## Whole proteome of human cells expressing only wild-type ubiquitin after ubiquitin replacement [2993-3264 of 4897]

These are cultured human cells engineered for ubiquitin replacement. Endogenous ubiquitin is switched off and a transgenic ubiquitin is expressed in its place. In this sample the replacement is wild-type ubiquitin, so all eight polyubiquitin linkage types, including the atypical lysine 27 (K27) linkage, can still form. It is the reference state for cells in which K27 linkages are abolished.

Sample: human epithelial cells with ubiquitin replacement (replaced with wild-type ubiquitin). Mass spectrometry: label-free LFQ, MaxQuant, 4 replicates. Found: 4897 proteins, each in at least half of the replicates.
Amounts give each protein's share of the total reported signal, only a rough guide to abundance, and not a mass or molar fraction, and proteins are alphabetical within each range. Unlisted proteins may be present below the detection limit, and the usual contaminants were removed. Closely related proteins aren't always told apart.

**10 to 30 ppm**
* AAK1 AP2-associated protein kinase 1 [Q2M2I8]
* AAMP Angio-associated migratory cell protein [Q13685]
* ACOT13 Acyl-coenzyme A thioesterase 13 [Q9NPJ3]
* ACY1 Aminoacylase-1 [Q03154]
* AFF4 AF4/FMR2 family member 4 [Q9UHB7]
* AIFM2 Ferroptosis suppressor protein 1 [Q9BRQ8]
* AK6 Adenylate kinase isoenzyme 6 [Q9Y3D8]
* AMFR E3 ubiquitin-protein ligase AMFR [Q9UKV5]
* AMIGO2 Amphoterin-induced protein 2 [Q86SJ2]
* ANKLE2 Ankyrin repeat and LEM domain-containing protein 2 [Q86XL3]
* AP1S1 AP-1 complex subunit sigma-1A [P61966]
* AP2A2 AP-2 complex subunit alpha-2 [O94973]
* AP3M1 AP-3 complex subunit mu-1 [Q9Y2T2]
* AP3S1 AP-3 complex subunit sigma-1 [Q92572]
* APOOL MICOS complex subunit MIC27 [Q6UXV4]
* APTX Aprataxin [Q7Z2E3]
* ARFIP1 Arfaptin-1 [P53367]
* ARFIP2 Arfaptin-2 [P53365]
* ASF1B Histone chaperone ASF1B [Q9NVP2]
* ASL Argininosuccinate lyase [P04424]
* ATP6V1F V-type proton ATPase subunit F [Q16864]
* AXL Tyrosine-protein kinase receptor UFO [P30530]
* BAD Bcl2-associated agonist of cell death [Q92934]
* BAG5 BAG family molecular chaperone regulator 5 [Q9UL15]
* BMI1 Polycomb complex protein BMI-1 [P35226]
* BTF3L4 Transcription factor BTF3 homolog 4 [Q96K17]
* C19orf53 Leydig cell tumor 10 kDa protein homolog [Q9UNZ5]
* C2orf49 Ashwin [Q9BVC5]
* CAMK2D Calcium/calmodulin-dependent protein kinase type II subunit delta [Q13557]
* CAP2 Adenylyl cyclase-associated protein 2 [P40123]
* CASC3 Protein CASC3 [O15234]
* CBR1 Carbonyl reductase [NADPH] 1 [P16152]
* CBS Cystathionine beta-synthase [P35520]
* CCDC50 Coiled-coil domain-containing protein 50 [Q8IVM0]
* CCDC59 Thyroid transcription factor 1-associated protein 26 [Q9P031]
* CD109 CD109 antigen [Q6YHK3]
* CD40 Tumor necrosis factor receptor superfamily member 5 [P25942]
* CD46 Membrane cofactor protein [P15529]
* CDC123 Translation initiation factor eIF2 assembly protein [O75794]
* CDC16 Cell division cycle protein 16 homolog [Q13042]
* CDC23 Cell division cycle protein 23 homolog [Q9UJX2]
* CDC42EP4 Cdc42 effector protein 4 [Q9H3Q1]
* CDK4 Cyclin-dependent kinase 4 [P11802]
* CHD1L Chromodomain-helicase-DNA-binding protein 1-like [Q86WJ1]
* CLASP1 CLIP-associating protein 1 [Q7Z460]
* CLK3 Dual specificity protein kinase CLK3 [P49761]
* CMTR1 Cap-specific mRNA (nucleoside-2'-O-)-methyltransferase 1 [Q8N1G2]
* CNNM4 Metal transporter CNNM4 [Q6P4Q7]
* COA1 Cytochrome c oxidase assembly factor 1 homolog [Q9GZY4]
* COMMD8 COMM domain-containing protein 8 [Q9NX08]
* COMMD9 COMM domain-containing protein 9 [Q9P000]
* DCTN4 Dynactin subunit 4 [Q9UJW0]
* DHCR7 7-dehydrocholesterol reductase [Q9UBM7]
* DHX40 Probable ATP-dependent RNA helicase DHX40 [Q8IX18]
* DNAJB2 DnaJ homolog subfamily B member 2 [P25686]
* DNAJB5 DnaJ homolog subfamily B member 5 [O75953]
* DPAGT1 UDP-N-acetylglucosamine--dolichyl-phosphate N-acetylglucosaminephosphotransferase [Q9H3H5]
* DPH5 Diphthine methyl ester synthase [Q9H2P9]
* DSCC1 Sister chromatid cohesion protein DCC1 [Q9BVC3]
* DTD1 D-aminoacyl-tRNA deacylase 1 [Q8TEA8]
* DUSP11 RNA/RNP complex-1-interacting phosphatase [O75319]
* ECSIT Evolutionarily conserved signaling intermediate in Toll pathway, mitochondrial [Q9BQ95]
* EHMT1 Histone-lysine N-methyltransferase EHMT1 [Q9H9B1]
* EIF2D Eukaryotic translation initiation factor 2D [P41214]
* ELP2 Elongator complex protein 2 [Q6IA86]
* EMC3 ER membrane protein complex subunit 3 [Q9P0I2]
* EMC4 ER membrane protein complex subunit 4 [Q5J8M3]
* ENO2 Gamma-enolase [P09104]
* EP400 E1A-binding protein p400 [Q96L91]
* EPB41 Protein 4.1 [P11171]
* EPS15L1 Epidermal growth factor receptor substrate 15-like 1 [Q9UBC2]
* ERCC6L DNA excision repair protein ERCC-6-like [Q2NKX8]
* ERGIC2 Endoplasmic reticulum-Golgi intermediate compartment protein 2 [Q96RQ1]
* ESYT2 Extended synaptotagmin-2 [A0FGR8]
* EXOC5 Exocyst complex component 5 [O00471]
* FBXL18 F-box/LRR-repeat protein 18 [Q96ME1]
* FGF2 Fibroblast growth factor 2 [P09038]
* FN1 Fibronectin [P02751]
* FUT8 Alpha-(1,6)-fucosyltransferase [Q9BYC5]
* FXR2 RNA-binding protein FXR2 [P51116]
* GALK1 Galactokinase [P51570]
* GDAP1 Ganglioside-induced differentiation-associated protein 1 [Q8TB36]
* GGA1 ADP-ribosylation factor-binding protein GGA1 [Q9UJY5]
* GLA Alpha-galactosidase A [P06280]
* GLB1 Beta-galactosidase [P16278]
* GLOD4 Glyoxalase domain-containing protein 4 [Q9HC38]
* GLYR1 Cytokine-like nuclear factor N-PAC [Q49A26]
* GMPPB Mannose-1-phosphate guanylyltransferase catalytic subunit beta [Q9Y5P6]
* GNB4 Guanine nucleotide-binding protein subunit beta-4 [Q9HAV0]
* GOLGA4 Golgin subfamily A member 4 [Q13439]
* GOLGA6L10/PRR7/GOLGA6L9/… Golgin subfamily A member 6-like protein 10 [A6NI86]
* GOPC Golgi-associated PDZ and coiled-coil motif-containing protein [Q9HD26]
* GPN1 GPN-loop GTPase 1 [Q9HCN4]
* GPT2 Alanine aminotransferase 2 [Q8TD30]
* GPX1 Glutathione peroxidase 1 [P07203]
* GSDMD Gasdermin-D [P57764]
* GSK3B Glycogen synthase kinase-3 beta [P49841]
* GTF2B Transcription initiation factor IIB [Q00403]
* HIP1 Huntingtin-interacting protein 1 [O00291]
* HPF1 Histone PARylation factor 1 [Q9NWY4]
* HSPA12A Heat shock 70 kDa protein 12A [O43301]
* IBA57 Iron-sulfur cluster assembly factor IBA57, mitochondrial [Q5T440]
* IDH3G Isocitrate dehydrogenase [NAD] subunit gamma, mitochondrial [P51553]
* IFRD2 Interferon-related developmental regulator 2 [Q12894]
* IGSF8 Immunoglobulin superfamily member 8 [Q969P0]
* IMPA1 Inositol monophosphatase 1 [P29218]
* IQGAP3 Ras GTPase-activating-like protein IQGAP3 [Q86VI3]
* ISG20L2 Interferon-stimulated 20 kDa exonuclease-like 2 [Q9H9L3]
* ISOC2 Isochorismatase domain-containing protein 2 [Q96AB3]
* ITPRID2 Protein ITPRID2 [P28290]
* JUNB Transcription factor JunB [P17275]
* KIAA1671 Uncharacterized protein KIAA1671 [Q9BY89]
* KIF22 Kinesin-like protein KIF22 [Q14807]
* KIFBP KIF-binding protein [Q96EK5]
* KRI1 Protein KRI1 homolog [Q8N9T8]
* LAMC1 Laminin subunit gamma-1 [P11047]
* LAMTOR2 Ragulator complex protein LAMTOR2 [Q9Y2Q5]
* LANCL1 Glutathione S-transferase LANCL1 [O43813]
* LANCL2 LanC-like protein 2 [Q9NS86]
* LDLR Low-density lipoprotein receptor [P01130]
* LEMD2 LEM domain-containing protein 2 [Q8NC56]
* LEMD3 Inner nuclear membrane protein Man1 [Q9Y2U8]
* LRWD1 Leucine-rich repeat and WD repeat-containing protein 1 [Q9UFC0]
* LSM1 U6 snRNA-associated Sm-like protein LSm1 [O15116]
* LZTFL1 Leucine zipper transcription factor-like protein 1 [Q9NQ48]
* MAGT1 Dolichyl-diphosphooligosaccharide--protein glycosyltransferase subunit MAGT1 [Q9H0U3]
* MAN2B1 Lysosomal alpha-mannosidase [O00754]
* MAP1S Microtubule-associated protein 1S [Q66K74]
* MAP2K2 Dual specificity mitogen-activated protein kinase kinase 2 [P36507]
* MCAT Malonyl-CoA-acyl carrier protein transacylase, mitochondrial [Q8IVS2]
* MCRIP1 Mapk-regulated corepressor-interacting protein 1 [C9JLW8]
* MCU Calcium uniporter protein, mitochondrial [Q8NE86]
* MED14 Mediator of RNA polymerase II transcription subunit 14 [O60244]
* MED17 Mediator of RNA polymerase II transcription subunit 17 [Q9NVC6]
* MED8 Mediator of RNA polymerase II transcription subunit 8 [Q96G25]
* MICOS13 MICOS complex subunit MIC13 [Q5XKP0]
* MIS18BP1 Mis18-binding protein 1 [Q6P0N0]
* MKLN1 Muskelin [Q9UL63]
* MLKL Mixed lineage kinase domain-like protein [Q8NB16]
* MMTAG2 Multiple myeloma tumor-associated protein 2 [Q9BU76]
* MRGBP MRG/MORF4L-binding protein [Q9NV56]
* MRPL51 Large ribosomal subunit protein mL51 [Q4U2R6]
* MRPS14 Small ribosomal subunit protein uS14m [O60783]
* MTA1 Metastasis-associated protein MTA1 [Q13330]
* MTCH1 Mitochondrial carrier homolog 1 [Q9NZJ7]
* MTG1 Mitochondrial ribosome-associated GTPase 1 [Q9BT17]
* MTPAP Poly(A) RNA polymerase, mitochondrial [Q9NVV4]
* MYLK Myosin light chain kinase, smooth muscle [Q15746]
* NCBP2AS2 Protein NCBP2AS2 [Q69YL0]
* NDUFB1 NADH dehydrogenase [ubiquinone] 1 beta subcomplex subunit 1 [O75438]
* NECAP1 Adaptin ear-binding coat-associated protein 1 [Q8NC96]
* NEPRO Nucleolus and neural progenitor protein [Q6NW34]
* NFIC Nuclear factor 1 C-type [P08651]
* NIT1 Deaminated glutathione amidase [Q86X76]
* NLE1 Notchless protein homolog 1 [Q9NVX2]
* NME3 Nucleoside diphosphate kinase 3 [Q13232]
* NMNAT1 Nicotinamide/nicotinic acid mononucleotide adenylyltransferase 1 [Q9HAN9]
* NOM1 Nucleolar MIF4G domain-containing protein 1 [Q5C9Z4]
* NSRP1 Nuclear speckle splicing regulatory protein 1 [Q9H0G5]
* NTPCR Cancer-related nucleoside-triphosphatase [Q9BSD7]
* NUDT2 Bis(5'-nucleosyl)-tetraphosphatase [asymmetrical] [P50583]
* PAIP1 Polyadenylate-binding protein-interacting protein 1 [Q9H074]
* PALS1 Protein PALS1 [Q8N3R9]
* PAXBP1 PAX3- and PAX7-binding protein 1 [Q9Y5B6]
* PHKA1 Phosphorylase b kinase regulatory subunit alpha, skeletal muscle isoform [P46020]
* PHRF1 PHD and RING finger domain-containing protein 1 [Q9P1Y6]
* PIK3C2A Phosphatidylinositol 4-phosphate 3-kinase C2 domain-containing subunit alpha [O00443]
* PITHD1 PITH domain-containing protein 1 [Q9GZP4]
* PLCG1 1-phosphatidylinositol 4,5-bisphosphate phosphodiesterase gamma-1 [P19174]
* PMM2 Phosphomannomutase 2 [O15305]
* PMS2 Mismatch repair endonuclease PMS2 [P54278]
* POLE3 DNA polymerase epsilon subunit 3 [Q9NRF9]
* POLR2J/POLR2J2/POLR2J3 DNA-directed RNA polymerase II subunit RPB11-a [P52435]
* PPCS Phosphopantothenate--cysteine ligase [Q9HAB8]
* PPIL3 Peptidyl-prolyl cis-trans isomerase-like 3 [Q9H2H8]
* PPM1A Protein phosphatase 1A [P35813]
* PPME1 Protein phosphatase methylesterase 1 [Q9Y570]
* PPP3R1 Calcineurin subunit B type 1 [P63098]
* PPP4R3B Serine/threonine-protein phosphatase 4 regulatory subunit 3B [Q5MIZ7]
* PPP6C Serine/threonine-protein phosphatase 6 catalytic subunit [O00743]
* PRMT3 Protein arginine N-methyltransferase 3 [O60678]
* PSMG4 Proteasome assembly chaperone 4 [Q5JS54]
* PTBP3 Polypyrimidine tract-binding protein 3 [O95758]
* PTPMT1 Phosphatidylglycerophosphatase and protein-tyrosine phosphatase 1 [Q8WUK0]
* PUM2 Pumilio homolog 2 [Q8TB72]
* PYCR3 Pyrroline-5-carboxylate reductase 3 [Q53H96]
* QNG1 Queuosine 5'-phosphate N-glycosylase/hydrolase [Q5T6V5]
* QSER1 Glutamine and serine-rich protein 1 [Q2KHR3]
* RAB8B Ras-related protein Rab-8B [Q92930]
* RAP2C Ras-related protein Rap-2c [Q9Y3L5]
* RBIS Ribosomal biogenesis factor [Q8N0T1]
* RBM15B Putative RNA-binding protein 15B [Q8NDT2]
* RBM34 RNA-binding protein 34 [P42696]
* RBMS1 RNA-binding motif, single-stranded-interacting protein 1 [P29558]
* RCC1L RCC1-like G exchanging factor-like protein [Q96I51]
* REEP4 Receptor expression-enhancing protein 4 [Q9H6H4]
* RETSAT All-trans-retinol 13,14-reductase [Q6NUM9]
* RHBDF2 Inactive rhomboid protein 2 [Q6PJF5]
* RLIG1 RNA ligase 1 [Q8N999]
* RNF213 E3 ubiquitin-protein ligase RNF213 [Q63HN8]
* RO60 RNA-binding protein RO60 [P10155]
* RP2 Protein XRP2 [O75695]
* RPF1 Ribosome production factor 1 [Q9H9Y2]
* RPP25L Ribonuclease P protein subunit p25-like protein [Q8N5L8]
* RPS19BP1 Active regulator of SIRT1 [Q86WX3]
* RRM2B Ribonucleoside-diphosphate reductase subunit M2 B [Q7LG56]
* RSBN1 Lysine-specific demethylase 9 [Q5VWQ0]
* RSF1 Remodeling and spacing factor 1 [Q96T23]
* RSU1 Ras suppressor protein 1 [Q15404]
* SCAMP4 Secretory carrier-associated membrane protein 4 [Q969E2]
* SCARB1 Scavenger receptor class B member 1 [Q8WTV0]
* SCD Stearoyl-CoA desaturase [O00767]
* SCYL1 N-terminal kinase-like protein [Q96KG9]
* SDE2 Splicing regulator SDE2 [Q6IQ49]
* SHC1 SHC-transforming protein 1 [P29353]
* SKIC3 Superkiller complex protein 3 [Q6PGP7]
* SLC4A7 Sodium bicarbonate cotransporter 3 [Q9Y6M7]
* SLC5A6 Sodium-dependent multivitamin transporter [Q9Y289]
* SLC7A1 High affinity cationic amino acid transporter 1 [P30825]
* SNX5 Sorting nexin-5 [Q9Y5X3]
* SORBS3 Vinexin [O60504]
* SP100 Nuclear autoantigen Sp-100 [P23497]
* SPOUT1 28S rRNA (uridine-N(3))-methyltransferase [Q5T280]
* SPTY2D1 Protein SPT2 homolog [Q68D10]
* SRBD1 S1 RNA-binding domain-containing protein 1 [Q8N5C6]
* STAM Signal transducing adapter molecule 1 [Q92783]
* STRN4 Striatin-4 [Q9NRL3]
* SUN2 SUN domain-containing protein 2 [Q9UH99]
* TAF9B Transcription initiation factor TFIID subunit 9B [Q9HBM6]
* TBC1D4 TBC1 domain family member 4 [O60343]
* TEAD1 Transcriptional enhancer factor TEF-1 [P28347]
* TGOLN2 Trans-Golgi network integral membrane protein 2 [O43493]
* THOC3 THO complex subunit 3 [Q96J01]
* THYN1 Thymocyte nuclear protein 1 [Q9P016]
* TIMELESS Protein timeless homolog [Q9UNS1]
* TIMM10B Mitochondrial import inner membrane translocase subunit Tim10 B [Q9Y5J6]
* TIMM29 Mitochondrial import inner membrane translocase subunit Tim29 [Q9BSF4]
* TIMMDC1 Complex I assembly factor TIMMDC1, mitochondrial [Q9NPL8]
* TIMP1 Metalloproteinase inhibitor 1 [P01033]
* TMED1 Transmembrane emp24 domain-containing protein 1 [Q13445]
* TMED5 Transmembrane emp24 domain-containing protein 5 [Q9Y3A6]
* TMEM165 Putative divalent cation/proton antiporter TMEM165 [Q9HC07]
* TOR1A Torsin-1A [O14656]
* TRABD TraB domain-containing protein [Q9H4I3]
* TRIM47 E3 ubiquitin-protein ligase TRIM47 [Q96LD4]
* TRUB2 Pseudouridylate synthase TRUB2, mitochondrial [O95900]
* TSEN34 tRNA-splicing endonuclease subunit Sen34 [Q9BSV6]
* TSPAN6 Tetraspanin-6 [O43657]
* UBL4A Ubiquitin-like protein 4A [P11441]
* UCHL3 Ubiquitin carboxyl-terminal hydrolase isozyme L3 [P15374]
* UFC1 Ubiquitin-fold modifier-conjugating enzyme 1 [Q9Y3C8]
* USP22 Ubiquitin carboxyl-terminal hydrolase 22 [Q9UPT9]
* UTP23 rRNA-processing protein UTP23 homolog [Q9BRU9]
* VAMP3/VAMP2 Vesicle-associated membrane protein 3 [Q15836]
* VCPIP1 Deubiquitinating protein VCPIP1 [Q96JH7]
* VKORC1L1 Vitamin K epoxide reductase complex subunit 1-like protein 1 [Q8N0U8]
* VPS16 Vacuolar protein sorting-associated protein 16 homolog [Q9H269]
* VPS18 Vacuolar protein sorting-associated protein 18 homolog [Q9P253]
* VPS4B Vacuolar protein sorting-associated protein 4B [O75351]
* VRK2 Serine/threonine-protein kinase VRK2 [Q86Y07]
* WASF2 Actin-binding protein WASF2 [Q9Y6W5]
* WASHC2C/WASHC2A WASH complex subunit 2C [Q9Y4E1]
* WDR64 WD repeat-containing protein 64 [B1ANS9]
* YIF1A Protein YIF1A [O95070]
* YRDC Threonylcarbamoyl-AMP synthase [Q86U90]
* ZCCHC7 Zinc finger CCHC domain-containing protein 7 [Q8N3Z6]
* ZFP91 E3 ubiquitin-protein ligase ZFP91 [Q96JP5]
* ZFPL1 Zinc finger protein-like 1 [O95159]
* ZHX2 Zinc fingers and homeoboxes protein 2 [Q9Y6X8]
* ZNF148 Zinc finger protein 148 [Q9UQR1]
* ZNF598 E3 ubiquitin-protein ligase ZNF598 [Q86UK7]
* ZNF830 Zinc finger protein 830 [Q96NB3]